**Cricetulus griseus I79_001065 – 26S proteasome non-ATPase regulatory subunit 11 [G3GTS6]**

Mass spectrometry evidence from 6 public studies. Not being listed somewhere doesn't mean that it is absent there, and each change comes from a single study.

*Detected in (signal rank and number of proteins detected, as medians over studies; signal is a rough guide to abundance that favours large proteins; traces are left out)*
• CHO-K1 cells  rank 460 of 3000 (5 studies, 320 to 680)
• CHO-K1GS cells  rank 760 of 4700 (1 study)

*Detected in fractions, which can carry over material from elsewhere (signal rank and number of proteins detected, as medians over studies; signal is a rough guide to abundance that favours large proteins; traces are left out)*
• CHO cells, subcellular fractions pooled  rank 270 of 4600 (1 study)